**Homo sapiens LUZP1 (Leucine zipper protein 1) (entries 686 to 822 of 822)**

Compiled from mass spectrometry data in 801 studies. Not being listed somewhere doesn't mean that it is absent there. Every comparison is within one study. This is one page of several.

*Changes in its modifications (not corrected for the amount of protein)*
• S394 phosphorylation (Q86V48): SCF (30 min) vs untreated — human skin-derived mast cells cultured from skin — 2.4× lower (n=3)
• S394 phosphorylation (Q86V48): SCF (30 min) vs untreated — human skin-derived mast cells cultured from foreskin tissue — 2.4× lower (n=3)
• S394 phosphorylation (Q86V48): 8 days vs 0 min of differentiation — human pluripotent stem cells differentiating into cerebral organoids — 1.4× lower (n=4)
• S415 phosphorylation (Q86V48): 10% serum (10 min) vs untreated — human cardiac myocytes (HCM) in culture — 2× lower (n=4)
• S422 phosphorylation (Q86V48): 10% serum (10 min) vs untreated — human cardiac myocytes (HCM) in culture — 1.6× lower (n=4)
• S422 phosphorylation (Q86V48): 10% serum (10 min) vs untreated — human ML-1 cells — 1.7× lower (n=4)
• S423 phosphorylation (Q86V48): 10% serum (10 min) vs untreated — human cardiac myocytes (HCM) in culture — 2.2× lower (n=4)
• S423 phosphorylation (Q86V48): 10% serum (10 min) vs untreated — human HaCaT cells — 2.4× lower (n=4)
• S423 phosphorylation (Q86V48): USP7 inhibitor (4 h) vs untreated — human retinal pigment epithelial cells — 1.5× higher (n=2)
• S423 phosphorylation (Q86V48): okadaic acid vs untreated — human retinal pigment epithelial cells — 2× higher (n=3)
• S423 phosphorylation (Q86V48): DYRK1B-SFB overexpression (doxycycline, 36 h) vs DYRK1B control line — human RPE1 epithelial cells — 1.5× higher (n=2)
• S423 phosphorylation (Q86V48): 4 days vs 0 min of differentiation — human pluripotent stem cells differentiating into cerebral organoids — 1.7× lower (n=4)
• S423 phosphorylation (Q86V48): 8 days vs 0 min of differentiation — human pluripotent stem cells differentiating into cerebral organoids — 1.8× lower (n=4)
• S440 phosphorylation (Q86V48): 10% serum (10 min) vs untreated — human BT-474 cells — 13× lower (n=4)
• S440 phosphorylation (Q86V48): 10% serum (10 min) vs untreated — human HepG2 cells — 1.9× lower (n=4)
• S440 phosphorylation (Q86V48): 10% serum (10 min) vs untreated — human ML-1 cells — 7.3× lower (n=4)
• S440 phosphorylation (Q86V48): USP7 inhibitor (4 h) vs untreated — human retinal pigment epithelial cells — 1.6× higher (n=2)
• S440 phosphorylation (Q86V48): okadaic acid vs untreated — human retinal pigment epithelial cells — 1.4× higher (n=3)
• S440 phosphorylation (Q86V48): DYRK1B-SFB overexpression (doxycycline, 36 h) vs DYRK1B control line — human RPE1 epithelial cells — 1.9× higher (n=2)
• S512 phosphorylation (Q86V48): 10% serum (10 min) vs untreated — human cardiac myocytes (HCM) in culture — 2.8× lower (n=4)
• S512 phosphorylation (Q86V48): 10% serum (10 min) vs untreated — human DLD-1 cells — 5.7× higher (n=4)
• S512 phosphorylation (Q86V48): 10% serum (10 min) vs untreated — human HepG2 cells — 2.6× higher (n=4)
• S512 phosphorylation (Q86V48): 10% serum (10 min) vs untreated — human ML-1 cells — 2× higher (n=4)
• S569 phosphorylation (Q86V48): glucagon vs vehicle — human hepatocellular carcinoma cells, phosphopeptide-enriched — 4.4× higher (n=4)
• S569 phosphorylation (Q86V48): USP7 inhibitor (2 h) vs untreated — human retinal pigment epithelial cells — 1.8× higher (n=3)
• S569 phosphorylation (Q86V48): USP7 inhibitor (4 h) vs untreated — human retinal pigment epithelial cells — 2.9× higher (n=2)
• S57 phosphorylation (Q86V48): CRP-XL (10 µg/ml, 5 min) vs resting — washed blood platelets from healthy adult volunteers — 2.2× higher (n=5)
• S57 phosphorylation (Q86V48): 10% serum (10 min) vs untreated — human HaCaT cells — 4.1× higher (n=4)
• S57 phosphorylation (Q86V48): USP7 inhibitor (2 h) vs untreated — human retinal pigment epithelial cells — 3× lower (n=3)
• S57 phosphorylation (Q86V48): USP7 inhibitor (4 h) vs untreated — human retinal pigment epithelial cells — 2.4× lower (n=2)
• S57 phosphorylation (Q86V48): okadaic acid vs untreated — human retinal pigment epithelial cells — 2.5× lower (n=3)
• S57 phosphorylation (Q86V48): DYRK1B-SFB overexpression (doxycycline, 36 h) vs DYRK1B control line — human RPE1 epithelial cells — 2× lower (n=2)
• S570 phosphorylation (Q86V48): DYRK1B-SFB overexpression (doxycycline, 36 h) vs DYRK1B control line — human RPE1 epithelial cells — 1.4× higher (n=2)
• S570 phosphorylation (Q86V48): DYRK1A(WT)-SFB overexpression vs parental — human RPE-1 retinal pigment epithelial cells — 1.3× lower (n=4)
• S570 phosphorylation (Q86V48): differentiated adipocytes (solvent) vs preadipocytes — differentiated human SGBS adipocytes at day 12 vs human SGBS preadipocytes — 8.4× lower (n=4)
• S570 phosphorylation (Q86V48): 4 days vs 0 min of differentiation — human pluripotent stem cells differentiating into cerebral organoids — 2× higher (n=4)
• S570 phosphorylation (Q86V48): 8 days vs 0 min of differentiation — human pluripotent stem cells differentiating into cerebral organoids — 2.1× higher (n=4)
• S573 phosphorylation (Q86V48): USP7 inhibitor (2 h) vs untreated — human retinal pigment epithelial cells — 1.5× higher (n=3)
• S573 phosphorylation (Q86V48): USP7 inhibitor (4 h) vs untreated — human retinal pigment epithelial cells — 2× higher (n=2)
• S573 phosphorylation (Q86V48): okadaic acid vs untreated — human retinal pigment epithelial cells — 1.4× higher (n=3)
• S574 phosphorylation (Q86V48): CT45 siRNA vs control siRNA, carboplatin — human 59M ovarian cancer cells — 5.2× lower (n=4)
• S574 phosphorylation (Q86V48): cisplatin for 24 h vs untreated, V5 control cells — human OVCAR5 ovarian cancer cells — 17× lower (n=4)
• S574 phosphorylation (Q86V48): vvDD-IL2 vaccinia virus infection vs mock — human PANC-1 pancreatic carcinoma cells — 1.3× lower (n=4)
• S574 phosphorylation (Q86V48): 1 day vs 0 min of differentiation — human pluripotent stem cells differentiating into cerebral organoids — 1.3× higher (n=4)
• S574 phosphorylation (Q86V48): 4 days vs 0 min of differentiation — human pluripotent stem cells differentiating into cerebral organoids — 1.6× higher (n=4)
• S574 phosphorylation (Q86V48): 8 days vs 0 min of differentiation — human pluripotent stem cells differentiating into cerebral organoids — 1.4× higher (n=4)
• S575 phosphorylation (Q86V48): CRP-XL (10 µg/ml, 5 min) vs resting — washed blood platelets from healthy adult volunteers — 1.5× higher (n=5)
• S59 phosphorylation (Q86V48): 10% serum (10 min) vs untreated — human DLD-1 cells — 14× lower (n=4)
• S611 phosphorylation (Q86V48): 10% serum (10 min) vs untreated — human BT-474 cells — 3.2× lower (n=4)
• S611 phosphorylation (Q86V48): 10% serum (10 min) vs untreated — human cardiac myocytes (HCM) in culture — 3× lower (n=4)
• S611 phosphorylation (Q86V48): 10% serum (10 min) vs untreated — human DLD-1 cells — 2.4× lower (n=4)
• S611 phosphorylation (Q86V48): 10% serum (10 min) vs untreated — human HaCaT cells — 1.5× lower (n=4)
• S611 phosphorylation (Q86V48): 10% serum (10 min) vs untreated — human ML-1 cells — 2.4× lower (n=4)
• S639 phosphorylation (Q86V48): 10% serum (10 min) vs untreated — human DLD-1 cells — 130× lower (n=4)
• S639 phosphorylation (Q86V48): 10% serum (10 min) vs untreated — human ML-1 cells — 13× lower (n=4)
• S639 phosphorylation (Q86V48): DYRK1B-SFB overexpression (doxycycline, 36 h) vs DYRK1B control line — human RPE1 epithelial cells — 1.8× higher (n=2)
• S659 phosphorylation (Q86V48): DYRK1B-SFB overexpression (doxycycline, 36 h) vs DYRK1B control line — human RPE1 epithelial cells — 1.5× lower (n=2)
• S659 phosphorylation (Q86V48): DYRK1A(WT)-SFB overexpression vs parental — human RPE-1 retinal pigment epithelial cells — 1.5× higher (n=4)
• S659 phosphorylation (Q86V48): kinase-dead DYRK1A(K188R)-SFB vs wild-type DYRK1A-SFB overexpression — human RPE-1 retinal pigment epithelial cells — 1.7× lower (n=4)
• S659 phosphorylation (Q86V48): 2 µM rosiglitazone vs solvent control — differentiated human SGBS adipocytes at day 12 — 10× higher (n=4)
• S659 phosphorylation (Q86V48): hypertonic shock for 5 min vs untreated control — human WTC11 induced pluripotent stem cells in pluripotency medium — 4.1× higher (n=4)
• S667 phosphorylation (Q86V48): okadaic acid vs untreated — human retinal pigment epithelial cells — 4.7× higher (n=3)
• S690 phosphorylation (Q86V48): CT45 siRNA vs control siRNA, untreated — human 59M ovarian cancer cells — 3.3× higher (n=4)
• S690 phosphorylation (Q86V48): CT45 siRNA vs control siRNA, carboplatin — human 59M ovarian cancer cells — 1.7× higher (n=4)
• S690 phosphorylation (Q86V48): vvDD-IL2 vaccinia virus infection vs mock — human PANC-1 pancreatic carcinoma cells — 1.4× lower (n=4)
• S690 phosphorylation (Q86V48): LB-100 (4 µM, 12 h) vs untreated — human SW-480 colorectal adenocarcinoma cells — 2× higher (n=4)
• S703 phosphorylation (Q86V48): 2 µM rosiglitazone vs solvent control — differentiated human SGBS adipocytes at day 12 — 6.8× higher (n=4)
• S703 phosphorylation (Q86V48): differentiated adipocytes (solvent) vs preadipocytes — differentiated human SGBS adipocytes at day 12 vs human SGBS preadipocytes — 4× lower (n=4)
• S745 phosphorylation (Q86V48): 30 min anti-IgM stimulation vs unstimulated, both with DMSO solvent — human BL-2 Burkitt lymphoma cells — 1.6× lower (n=2)
• S745 phosphorylation (Q86V48): USP7 inhibitor (2 h) vs untreated — human retinal pigment epithelial cells — 2.4× higher (n=3)
• S745 phosphorylation (Q86V48): USP7 inhibitor (4 h) vs untreated — human retinal pigment epithelial cells — 3.5× higher (n=2)
• S745 phosphorylation (Q86V48): okadaic acid vs untreated — human retinal pigment epithelial cells — 1.8× higher (n=3)
• S745 phosphorylation (Q86V48): 4 days vs 0 min of differentiation — human pluripotent stem cells differentiating into cerebral organoids — 1.4× lower (n=4)
• S745 phosphorylation (Q86V48): 8 days vs 0 min of differentiation — human pluripotent stem cells differentiating into cerebral organoids — 1.6× lower (n=4)
• S805 phosphorylation (Q86V48): 10% serum (10 min) vs untreated — human cardiac myocytes (HCM) in culture — 2.3× higher (n=4)
• S805 phosphorylation (Q86V48): 10% serum (10 min) vs untreated — human ML-1 cells — 110× lower (n=4)
• S805 phosphorylation (Q86V48): DYRK1B-SFB overexpression (doxycycline, 36 h) vs DYRK1B control line — human RPE1 epithelial cells — 1.8× lower (n=2)
• S820 phosphorylation (Q86V48): 10% serum (10 min) vs untreated — human cardiac myocytes (HCM) in culture — 2× higher (n=4)
• S820 phosphorylation (Q86V48): 10% serum (10 min) vs untreated — human DLD-1 cells — 4.2× higher (n=4)
• S820 phosphorylation (Q86V48): 10% serum (10 min) vs untreated — human HaCaT cells — 150× higher (n=4)
• S820 phosphorylation (Q86V48): 10% serum (10 min) vs untreated — human HepG2 cells — 3.1× higher (n=4)
• S820 phosphorylation (Q86V48): 10% serum (10 min) vs untreated — human MIA PaCa-2 cells — 33× higher (n=4)
• S840 phosphorylation (Q86V48): 10% serum (10 min) vs untreated — human cardiac myocytes (HCM) in culture — 21× lower (n=4)
• S877 phosphorylation (Q86V48): 8 days vs 0 min of differentiation — human pluripotent stem cells differentiating into cerebral organoids — 1.6× lower (n=4)
• S878 phosphorylation (Q86V48): DYRK1B-SFB overexpression (doxycycline, 36 h) vs DYRK1B control line — human RPE1 epithelial cells — 1.4× higher (n=2)
• S905 phosphorylation (Q86V48): RICTOR shRNA vs scrambled shRNA, both not irradiated — human ACHN kidney cancer cells with RICTOR shRNA vs human ACHN kidney cancer cells with scrambled shRNA — 2.1× lower (n=4)
• S905 phosphorylation (Q86V48): Salmonella infection for 2 h vs 30 min — human HCT116 cells — 1.5× lower (n=3)
• S905 phosphorylation (Q86V48): 10% serum (10 min) vs untreated — human ML-1 cells — 1.9× higher (n=4)
• S905 phosphorylation (Q86V48): 2 µM rosiglitazone vs solvent control — differentiated human SGBS adipocytes at day 12 — 2.6× higher (n=4)
• S905 phosphorylation (Q86V48): differentiated adipocytes (solvent) vs preadipocytes — differentiated human SGBS adipocytes at day 12 vs human SGBS preadipocytes — 2.1× lower (n=4)
• S932 phosphorylation (Q86V48): HBSS starvation (1 h) vs fed DMEM — human A549 cells — 4.5× higher (n=6)
• S932 phosphorylation (Q86V48): 10% serum (10 min) vs untreated — human BT-474 cells — 3.6× lower (n=4)
• S932 phosphorylation (Q86V48): VEGFA (5 min) vs untreated — human coronary artery endothelial cells in culture — 4.5× higher (n=4)
• S932 phosphorylation (Q86V48): 10% serum (10 min) vs untreated — human DLD-1 cells — 2.9× lower (n=4)
• S932 phosphorylation (Q86V48): calcium ionophore-derived EVs (30 min) vs PBS — human HMEC-1 microvascular endothelial cells — 2× lower (n=3)
• S932 phosphorylation (Q86V48): 10% serum (10 min) vs untreated — human MIA PaCa-2 cells — 1.9× lower (n=4)
• S932 phosphorylation (Q86V48): 10% serum (10 min) vs untreated — human ML-1 cells — 1.8× lower (n=4)
• S932 phosphorylation (Q86V48): cisplatin for 24 h vs untreated, V5 control cells — human OVCAR5 ovarian cancer cells — 2.4× lower (n=4)
• S932 phosphorylation (Q86V48): cisplatin for 24 h vs untreated, V5-CT45 cells — human OVCAR5 ovarian cancer cells — 2.9× lower (n=4)
• S932 phosphorylation (Q86V48): vvDD-IL2 vaccinia virus infection vs mock — human PANC-1 pancreatic carcinoma cells — 2× lower (n=4)
• S932 phosphorylation (Q86V48): LB-100 (4 µM, 12 h) vs untreated — human SW-480 colorectal adenocarcinoma cells — 2.2× higher (n=4)
• S956 phosphorylation (Q86V48): USP7 inhibitor (2 h) vs untreated — human retinal pigment epithelial cells — 1.5× higher (n=3)
• S956 phosphorylation (Q86V48): USP7 inhibitor (4 h) vs untreated — human retinal pigment epithelial cells — 1.5× higher (n=2)
• S956 phosphorylation (Q86V48): okadaic acid vs untreated — human retinal pigment epithelial cells — 1.6× higher (n=3)
• S956 phosphorylation (Q86V48): DYRK1A(WT)-SFB overexpression vs parental — human RPE-1 retinal pigment epithelial cells — 1.8× higher (n=4)
• S956 phosphorylation (Q86V48): kinase-dead DYRK1A(K188R)-SFB vs wild-type DYRK1A-SFB overexpression — human RPE-1 retinal pigment epithelial cells — 1.6× lower (n=4)
• S957 phosphorylation (Q86V48): DYRK1A(WT)-SFB overexpression vs parental — human RPE-1 retinal pigment epithelial cells — 2.3× higher (n=4)
• S957 phosphorylation (Q86V48): kinase-dead DYRK1A(K188R)-SFB vs wild-type DYRK1A-SFB overexpression — human RPE-1 retinal pigment epithelial cells — 2× lower (n=4)
• S961 phosphorylation (Q86V48): USP7 inhibitor (2 h) vs untreated — human retinal pigment epithelial cells — 2.1× higher (n=3)
• S961 phosphorylation (Q86V48): USP7 inhibitor (4 h) vs untreated — human retinal pigment epithelial cells — 4.1× higher (n=2)
• S995 phosphorylation (Q86V48): 10% serum (10 min) vs untreated — human cardiac myocytes (HCM) in culture — 1.7× higher (n=4)
• S995 phosphorylation (Q86V48): DYRK1B-SFB overexpression (doxycycline, 36 h) vs DYRK1B control line — human RPE1 epithelial cells — 1.9× lower (n=2)
• S995 phosphorylation (Q86V48): 8 days vs 0 min of differentiation — human pluripotent stem cells differentiating into cerebral organoids — 1.6× higher (n=4)
• T249 phosphorylation (Q86V48): 10% serum (10 min) vs untreated — human ML-1 cells — 12× lower (n=4)
• T441 phosphorylation (Q86V48): 10% serum (10 min) vs untreated — human DLD-1 cells — 89× lower (n=4)
• T441 phosphorylation (Q86V48): DYRK1B-SFB overexpression (doxycycline, 36 h) vs DYRK1B control line — human RPE1 epithelial cells — 2.5× higher (n=2)
• T677 phosphorylation (Q86V48): CT45 siRNA vs control siRNA, untreated — human 59M ovarian cancer cells — 3.2× higher (n=4)
• T677 phosphorylation (Q86V48): CT45 siRNA vs control siRNA, carboplatin — human 59M ovarian cancer cells — 2.2× higher (n=4)
• T679 phosphorylation (Q86V48): CT45 siRNA vs control siRNA, untreated — human 59M ovarian cancer cells — 3.5× higher (n=4)
• T679 phosphorylation (Q86V48): 10% serum (10 min) vs untreated — human BT-474 cells — 4.9× higher (n=4)
• T679 phosphorylation (Q86V48): 10% serum (10 min) vs untreated — human cardiac myocytes (HCM) in culture — 4× lower (n=4)
• T679 phosphorylation (Q86V48): vvDD-IL2 vaccinia virus infection vs mock — human PANC-1 pancreatic carcinoma cells — 1.6× lower (n=4)
• T679 phosphorylation (Q86V48): 2 µM rosiglitazone vs solvent control — differentiated human SGBS adipocytes at day 12 — quantified only in solvent (n=4)
• T702 phosphorylation (Q86V48): vvDD-IL2 vaccinia virus infection vs mock — human PANC-1 pancreatic carcinoma cells — 1.5× lower (n=4)
• T702 phosphorylation (Q86V48): 8 days vs 0 min of differentiation — human pluripotent stem cells differentiating into cerebral organoids — 1.8× lower (n=4)
• T777 phosphorylation (Q86V48): 10% serum (10 min) vs untreated — human cardiac myocytes (HCM) in culture — 2.9× lower (n=4)
• T777 phosphorylation (Q86V48): vvDD-IL2 vaccinia virus infection vs mock — human PANC-1 pancreatic carcinoma cells — 1.4× higher (n=4)
• T938 phosphorylation (Q86V48): brigatinib (2.5 µM, 1 h) vs untreated — human OVCAR-8 ovarian cancer cells — 3.3× lower (n=3)
• T938 phosphorylation (Q86V48): brigatinib (2.5 µM, 24 h) vs untreated — human OVCAR-8 ovarian cancer cells — 3.5× lower (n=3)
• T958 phosphorylation (Q86V48): USP7 inhibitor (2 h) vs untreated — human retinal pigment epithelial cells — 1.6× higher (n=3)
• T958 phosphorylation (Q86V48): USP7 inhibitor (4 h) vs untreated — human retinal pigment epithelial cells — 2.7× higher (n=2)
• T958 phosphorylation (Q86V48): okadaic acid vs untreated — human retinal pigment epithelial cells — 1.6× higher (n=3)
• T958 phosphorylation (Q86V48): DYRK1A(WT)-SFB overexpression vs parental — human RPE-1 retinal pigment epithelial cells — 1.5× higher (n=4)
• T958 phosphorylation (Q86V48): kinase-dead DYRK1A(K188R)-SFB vs wild-type DYRK1A-SFB overexpression — human RPE-1 retinal pigment epithelial cells — 1.9× lower (n=4)
• T958 phosphorylation (Q86V48): 4 days vs 0 min of differentiation — human pluripotent stem cells differentiating into cerebral organoids — 1.6× higher (n=4)
• T958 phosphorylation (Q86V48): 8 days vs 0 min of differentiation — human pluripotent stem cells differentiating into cerebral organoids — 2.5× higher (n=4)
• T993 phosphorylation (Q86V48): 8 days vs 0 min of differentiation — human pluripotent stem cells differentiating into cerebral organoids — 1.5× higher (n=4)